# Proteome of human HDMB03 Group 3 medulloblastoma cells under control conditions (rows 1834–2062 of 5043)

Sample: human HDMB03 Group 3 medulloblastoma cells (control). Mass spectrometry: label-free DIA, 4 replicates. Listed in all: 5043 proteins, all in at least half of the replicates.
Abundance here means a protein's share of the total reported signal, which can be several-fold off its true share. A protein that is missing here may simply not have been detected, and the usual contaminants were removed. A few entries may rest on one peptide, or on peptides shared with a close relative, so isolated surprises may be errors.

1834. STAM – Signal transducing adapter molecule 1	69 ppm
1835. NSFL1C – NSFL1 cofactor p47	69 ppm
1836. NDUFV3 – NADH dehydrogenase [ubiquinone] flavoprotein 3, mitochondrial	69 ppm
1837. RTN3 – Reticulon-3	69 ppm
1838. COBLL1 – Cordon-bleu protein-like 1	69 ppm
1839. EDIL3 – EGF-like repeat and discoidin I-like domain-containing protein 3	69 ppm
1840. NOL11 – Nucleolar protein 11	69 ppm
1841. PRKACB – cAMP-dependent protein kinase catalytic subunit beta	69 ppm
1842. THOC3 – THO complex subunit 3	69 ppm
1843. ARL6IP1 – ADP-ribosylation factor-like protein 6-interacting protein 1	69 ppm
1844. TSG101 – Tumor susceptibility gene 101 protein	69 ppm
1845. SPTBN2 – Spectrin beta chain, non-erythrocytic 2	68 ppm
1846. MRPS27 – Small ribosomal subunit protein mS27	68 ppm
1847. RAB6A – Ras-related protein Rab-6A	68 ppm
1848. MRPL22 – Large ribosomal subunit protein uL22m	68 ppm
1849. USP22 – Ubiquitin carboxyl-terminal hydrolase 22	68 ppm
1850. M6PR – Cation-dependent mannose-6-phosphate receptor	68 ppm
1851. UQCR10 – Cytochrome b-c1 complex subunit 9	68 ppm
1852. LSM1 – U6 snRNA-associated Sm-like protein LSm1	68 ppm
1853. UFD1 – Ubiquitin recognition factor in ER-associated degradation protein 1	68 ppm
1854. RPP25L – Ribonuclease P protein subunit p25-like protein	68 ppm
1855. MMUT – Methylmalonyl-CoA mutase, mitochondrial	68 ppm
1856. PSPH – Phosphoserine phosphatase	68 ppm
1857. BPNT1 – 3'(2'),5'-bisphosphate nucleotidase 1	68 ppm
1858. EFHD2 – EF-hand domain-containing protein D2	68 ppm
1859. UBAP2 – Ubiquitin-associated protein 2	68 ppm
1860. SUN1 – SUN domain-containing protein 1	68 ppm
1861. PTCD3 – Small ribosomal subunit protein mS39	68 ppm
1862. ABCF2 – ATP-binding cassette sub-family F member 2	68 ppm
1863. GTPBP1 – GTP-binding protein 1	68 ppm
1864. UCHL3 – Ubiquitin carboxyl-terminal hydrolase isozyme L3	68 ppm
1865. MRPL53 – Large ribosomal subunit protein mL53	68 ppm
1866. MRPS15 – Small ribosomal subunit protein uS15m	68 ppm
1867. NXF1 – Nuclear RNA export factor 1	68 ppm
1868. GADD45GIP1 – Large ribosomal subunit protein mL64	68 ppm
1869. DIS3 – Exosome complex exonuclease RRP44	68 ppm
1870. TBL1XR1 – F-box-like/WD repeat-containing protein TBL1XR1	68 ppm
1871. ECI2 – Enoyl-CoA delta isomerase 2	67 ppm
1872. PMVK – Phosphomevalonate kinase	67 ppm
1873. GLG1 – Golgi apparatus protein 1	67 ppm
1874. TRIP13 – Pachytene checkpoint protein 2 homolog	67 ppm
1875. SF3A2 – Splicing factor 3A subunit 2	67 ppm
1876. NSD2 – Histone-lysine N-methyltransferase NSD2	67 ppm
1877. KNOP1 – Lysine-rich nucleolar protein 1	67 ppm
1878. CENPF – Centromere protein F	67 ppm
1879. STAU1 – Double-stranded RNA-binding protein Staufen homolog 1	67 ppm
1880. NDUFA3 – NADH dehydrogenase [ubiquinone] 1 alpha subcomplex subunit 3	67 ppm
1881. AIP – AH receptor-interacting protein	67 ppm
1882. PPP1R2 – Protein phosphatase inhibitor 2	67 ppm
1883. PRP4K – Serine/threonine-protein kinase PRP4 homolog	67 ppm
1884. CYB5A – Cytochrome b5	67 ppm
1885. LAMP2 – Lysosome-associated membrane glycoprotein 2	67 ppm
1886. CSTF1 – Cleavage stimulation factor subunit 1	67 ppm
1887. BOD1L1 – Biorientation of chromosomes in cell division protein 1-like 1	67 ppm
1888. USP36 – Ubiquitin carboxyl-terminal hydrolase 36	67 ppm
1889. CADM1 – Cell adhesion molecule 1	67 ppm
1890. YY1 – Transcriptional repressor protein YY1	67 ppm
1891. DDAH1 – N(G),N(G)-dimethylarginine dimethylaminohydrolase 1	66 ppm
1892. BCAS2 – Pre-mRNA-splicing factor SPF27	66 ppm
1893. GFPT1 – Glutamine--fructose-6-phosphate aminotransferase [isomerizing] 1	66 ppm
1894. GLA – Alpha-galactosidase A	66 ppm
1895. AURKAIP1 – Small ribosomal subunit protein mS38	66 ppm
1896. SUCLG2 – Succinate--CoA ligase [GDP-forming] subunit beta, mitochondrial	66 ppm
1897. LSS – Lanosterol synthase	66 ppm
1898. SEC23IP – SEC23-interacting protein	66 ppm
1899. NELFB – Negative elongation factor B	66 ppm
1900. DECR1 – 2,4-dienoyl-CoA reductase [(3E)-enoyl-CoA-producing], mitochondrial	66 ppm
1901. XPO7 – Exportin-7	66 ppm
1902. PPP2R2A – Serine/threonine-protein phosphatase 2A 55 kDa regulatory subunit B alpha isoform	66 ppm
1903. LGMN – Legumain	66 ppm
1904. POLR2C – DNA-directed RNA polymerase II subunit RPB3	66 ppm
1905. ATAD1 – Outer mitochondrial transmembrane helix translocase	65 ppm
1906. DPYSL3 – Dihydropyrimidinase-related protein 3	65 ppm
1907. SNX27 – Sorting nexin-27	65 ppm
1908. PTPN11 – Tyrosine-protein phosphatase non-receptor type 11	65 ppm
1909. YKT6 – Synaptobrevin homolog YKT6	65 ppm
1910. MRPL21 – Large ribosomal subunit protein bL21m	65 ppm
1911. RIDA – 2-iminobutanoate/2-iminopropanoate deaminase	65 ppm
1912. PITRM1 – Presequence protease, mitochondrial	65 ppm
1913. TRRAP – Transformation/transcription domain-associated protein	65 ppm
1914. LIG1 – DNA ligase 1	65 ppm
1915. RHOT2 – Mitochondrial Rho GTPase 2	65 ppm
1916. COLGALT1 – Procollagen galactosyltransferase 1	65 ppm
1917. ALDH6A1 – Methylmalonate-semialdehyde/malonate-semialdehyde dehydrogenase [acylating], mitochondrial	65 ppm
1918. NDUFB5 – NADH dehydrogenase [ubiquinone] 1 beta subcomplex subunit 5, mitochondrial	65 ppm
1919. SCRIB – Protein scribble homolog	65 ppm
1920. TATDN1 – Deoxyribonuclease TATDN1	65 ppm
1921. DNAJC7 – DnaJ homolog subfamily C member 7	65 ppm
1922. RABL3 – Rab-like protein 3	65 ppm
1923. UBE2G2 – Ubiquitin-conjugating enzyme E2 G2	65 ppm
1924. GNA11 – Guanine nucleotide-binding protein subunit alpha-11	65 ppm
1925. SKIC3 – Superkiller complex protein 3	65 ppm
1926. P3H1 – Prolyl 3-hydroxylase 1	65 ppm
1927. GPX1 – Glutathione peroxidase 1	65 ppm
1928. NDUFA7 – NADH dehydrogenase [ubiquinone] 1 alpha subcomplex subunit 7	65 ppm
1929. NOB1 – RNA-binding protein NOB1	65 ppm
1930. ERI3 – ERI1 exoribonuclease 3	65 ppm
1931. DNAJC2 – DnaJ homolog subfamily C member 2	64 ppm
1932. JAGN1 – Protein jagunal homolog 1	64 ppm
1933. TOMM5 – Mitochondrial import receptor subunit TOM5 homolog	64 ppm
1934. ACOT9 – Acyl-coenzyme A thioesterase 9, mitochondrial	64 ppm
1935. SNX5 – Sorting nexin-5	64 ppm
1936. NDUFS5 – NADH dehydrogenase [ubiquinone] iron-sulfur protein 5	64 ppm
1937. MFAP1 – Microfibrillar-associated protein 1	64 ppm
1938. CHMP1A – Charged multivesicular body protein 1a	64 ppm
1939. PAIP1 – Polyadenylate-binding protein-interacting protein 1	64 ppm
1940. LEO1 – RNA polymerase-associated protein LEO1	64 ppm
1941. KDM3B – Lysine-specific demethylase 3B	64 ppm
1942. COQ9 – Ubiquinone biosynthesis protein COQ9, mitochondrial	64 ppm
1943. SNX12 – Sorting nexin-12	64 ppm
1944. CENPC – Centromere protein C	64 ppm
1945. SAMD1 – Sterile alpha motif domain-containing protein 1	64 ppm
1946. TIMM23 – Mitochondrial import inner membrane translocase subunit Tim23	64 ppm
1947. WDR5 – WD repeat-containing protein 5	64 ppm
1948. RALGPS2 – Ras-specific guanine nucleotide-releasing factor RalGPS2	64 ppm
1949. POLRMT – DNA-directed RNA polymerase, mitochondrial	64 ppm
1950. KIF11 – Kinesin-like protein KIF11	64 ppm
1951. PRPSAP1 – Phosphoribosyl pyrophosphate synthase-associated protein 1	64 ppm
1952. AARS2 – Alanine--tRNA ligase, mitochondrial	64 ppm
1953. BRD3 – Bromodomain-containing protein 3	64 ppm
1954. UHRF1 – E3 ubiquitin-protein ligase UHRF1	64 ppm
1955. SLTM – SAFB-like transcription modulator	64 ppm
1956. NPLOC4 – Nuclear protein localization protein 4 homolog	64 ppm
1957. RTF1 – RNA polymerase-associated protein RTF1 homolog	64 ppm
1958. GPD1L – Glycerol-3-phosphate dehydrogenase 1-like protein	63 ppm
1959. ANXA7 – Annexin A7	63 ppm
1960. FIP1L1 – Pre-mRNA 3'-end-processing factor FIP1	63 ppm
1961. RAE1 – mRNA export factor RAE1	63 ppm
1962. COA3 – Cytochrome c oxidase assembly factor 3 homolog, mitochondrial	63 ppm
1963. DNASE2 – Deoxyribonuclease-2-alpha	63 ppm
1964. IMP3 – U3 small nucleolar ribonucleoprotein protein IMP3	63 ppm
1965. COPE – Coatomer subunit epsilon	63 ppm
1966. POLR2D – DNA-directed RNA polymerase II subunit RPB4	63 ppm
1967. HIP1 – Huntingtin-interacting protein 1	63 ppm
1968. SKIC8 – Superkiller complex protein 8	63 ppm
1969. SLC2A1 – Solute carrier family 2, facilitated glucose transporter member 1	63 ppm
1970. LNPEP – Leucyl-cystinyl aminopeptidase	63 ppm
1971. METTL1 – tRNA (guanine-N(7)-)-methyltransferase	63 ppm
1972. PEPD – Xaa-Pro dipeptidase	63 ppm
1973. TMED5 – Transmembrane emp24 domain-containing protein 5	63 ppm
1974. RPUSD2 – Pseudouridylate synthase RPUSD2	63 ppm
1975. KGD4 – Alpha-ketoglutarate dehydrogenase component 4	63 ppm
1976. MRPL44 – Large ribosomal subunit protein mL44	63 ppm
1977. NRM – Nurim	63 ppm
1978. HSDL1 – Inactive hydroxysteroid dehydrogenase-like protein 1	62 ppm
1979. ARL8B – ADP-ribosylation factor-like protein 8B	62 ppm
1980. CD151 – CD151 antigen	62 ppm
1981. TMCC2 – Transmembrane and coiled-coil domains protein 2	62 ppm
1982. TXNRD2 – Thioredoxin reductase 2, mitochondrial	62 ppm
1983. NCAPG – Condensin complex subunit 3	62 ppm
1984. MPDU1 – Mannose-P-dolichol utilization defect 1 protein	62 ppm
1985. PDHX – Pyruvate dehydrogenase protein X component, mitochondrial	62 ppm
1986. HSD17B4 – Peroxisomal multifunctional enzyme type 2	62 ppm
1987. EXOSC2 – Exosome complex component RRP4	62 ppm
1988. AAR2 – Protein AAR2 homolog	62 ppm
1989. MAGED2 – Melanoma-associated antigen D2	62 ppm
1990. GTF3C5 – General transcription factor 3C polypeptide 5	62 ppm
1991. CDK5 – Cyclin-dependent kinase 5	62 ppm
1992. CLPX – ATP-dependent clpX-like chaperone, mitochondrial	62 ppm
1993. IGF2R – Cation-independent mannose-6-phosphate receptor	62 ppm
1994. NCSTN – Nicastrin	62 ppm
1995. IGSF9B – Protein turtle homolog B	62 ppm
1996. ZC3HAV1 – Zinc finger CCCH-type antiviral protein 1	62 ppm
1997. RPRD2 – Regulation of nuclear pre-mRNA domain-containing protein 2	62 ppm
1998. SMAD5 – Mothers against decapentaplegic homolog 5	62 ppm
1999. GLYR1 – Cytokine-like nuclear factor N-PAC	62 ppm
2000. KATNA1 – Katanin p60 ATPase-containing subunit A1	62 ppm
2001. CLASP1 – CLIP-associating protein 1	62 ppm
2002. AP3D1 – AP-3 complex subunit delta-1	61 ppm
2003. GATD1 – Glutamine amidotransferase-like class 1 domain-containing protein 1	61 ppm
2004. ACSL1 – Long-chain-fatty-acid--CoA ligase 1	61 ppm
2005. PAXX – Protein PAXX	61 ppm
2006. METTL14 – N(6)-adenosine-methyltransferase non-catalytic subunit METTL14	61 ppm
2007. ABHD10 – Palmitoyl-protein thioesterase ABHD10, mitochondrial	61 ppm
2008. SKP2 – S-phase kinase-associated protein 2	61 ppm
2009. GUF1 – Translation factor GUF1, mitochondrial	61 ppm
2010. XRCC1 – DNA repair protein XRCC1	61 ppm
2011. NMD3 – 60S ribosomal export protein NMD3	61 ppm
2012. MTX2 – Metaxin-2	61 ppm
2013. NFIB – Nuclear factor 1 B-type	61 ppm
2014. SCAF11 – Protein SCAF11	61 ppm
2015. NDUFB9 – NADH dehydrogenase [ubiquinone] 1 beta subcomplex subunit 9	61 ppm
2016. NT5C – 5'(3')-deoxyribonucleotidase, cytosolic type	61 ppm
2017. CHID1 – Chitinase domain-containing protein 1	61 ppm
2018. APIP – Methylthioribulose-1-phosphate dehydratase	61 ppm
2019. SUPT5H – Transcription elongation factor SPT5	61 ppm
2020. MARS2 – Methionine--tRNA ligase, mitochondrial	61 ppm
2021. HEATR6 – HEAT repeat-containing protein 6	61 ppm
2022. PMM2 – Phosphomannomutase 2	61 ppm
2023. SGPL1 – Sphingosine-1-phosphate lyase 1	61 ppm
2024. MMS19 – MMS19 nucleotide excision repair protein homolog	61 ppm
2025. MPHOSPH10 – U3 small nucleolar ribonucleoprotein protein MPP10	61 ppm
2026. NDUFB7 – NADH dehydrogenase [ubiquinone] 1 beta subcomplex subunit 7	60 ppm
2027. UBE2Z – Ubiquitin-conjugating enzyme E2 Z	60 ppm
2028. UBE2O – (E3-independent) E2 ubiquitin-conjugating enzyme	60 ppm
2029. MRPS5 – Small ribosomal subunit protein uS5m	60 ppm
2030. LAMTOR5 – Ragulator complex protein LAMTOR5	60 ppm
2031. CBX1 – Chromobox protein homolog 1	60 ppm
2032. HNRNPLL – Heterogeneous nuclear ribonucleoprotein L-like	60 ppm
2033. RAD50 – DNA repair protein RAD50	60 ppm
2034. LIG3 – DNA ligase 3	60 ppm
2035. TPP2 – Tripeptidyl-peptidase 2	60 ppm
2036. ZYX – Zyxin	60 ppm
2037. CRYZ – Quinone oxidoreductase	60 ppm
2038. BRI3BP – BRI3-binding protein	60 ppm
2039. SNX6 – Sorting nexin-6	60 ppm
2040. PPP2R5D – Serine/threonine-protein phosphatase 2A 56 kDa regulatory subunit delta isoform	60 ppm
2041. FRG1 – Protein FRG1	60 ppm
2042. TRIM25 – E3 ubiquitin/ISG15 ligase TRIM25	60 ppm
2043. XAB2 – Pre-mRNA-splicing factor SYF1	60 ppm
2044. KIF21A – Kinesin-like protein KIF21A	60 ppm
2045. PURB – Transcriptional regulator protein Pur-beta	60 ppm
2046. TRIM33 – E3 ubiquitin-protein ligase TRIM33	60 ppm
2047. TNKS1BP1 – 182 kDa tankyrase-1-binding protein	60 ppm
2048. GNS – N-acetylglucosamine-6-sulfatase	60 ppm
2049. FMR1 – Fragile X messenger ribonucleoprotein 1	60 ppm
2050. UFC1 – Ubiquitin-fold modifier-conjugating enzyme 1	60 ppm
2051. NUP54 – Nucleoporin p54	60 ppm
2052. MAPRE3 – Microtubule-associated protein RP/EB family member 3	60 ppm
2053. COPB1 – Coatomer subunit beta	59 ppm
2054. TMED10 – Transmembrane emp24 domain-containing protein 10	59 ppm
2055. STT3B – Dolichyl-diphosphooligosaccharide--protein glycosyltransferase subunit STT3B	59 ppm
2056. SCAF8 – SR-related and CTD-associated factor 8	59 ppm
2057. GTPBP6 – Putative GTP-binding protein 6	59 ppm
2058. RAB35 – Ras-related protein Rab-35	59 ppm
2059. MLYCD – Malonyl-CoA decarboxylase, mitochondrial	59 ppm
2060. CPSF2 – Cleavage and polyadenylation specificity factor subunit 2	59 ppm
2061. UBE3A – Ubiquitin-protein ligase E3A	59 ppm
2062. TSR1 – Pre-rRNA-processing protein TSR1 homolog	59 ppm